UBR2 – E3 ubiquitin-protein ligase in Chlorocebus sabaeus

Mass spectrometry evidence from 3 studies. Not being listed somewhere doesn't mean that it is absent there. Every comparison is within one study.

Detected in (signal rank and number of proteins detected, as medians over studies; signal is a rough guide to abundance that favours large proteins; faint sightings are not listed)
• Vero E6 cells  #2100 of 5100 (2 studies, 1300 to 3000)
• Vero E6 cells (Chlorocebus sabaeus with Severe acute respiratory syndrome coronavirus 2)  #2400 of 5200 (2 studies, 1900 to 2900)
• COS-7 cells  #5300 of 7900 (1 study)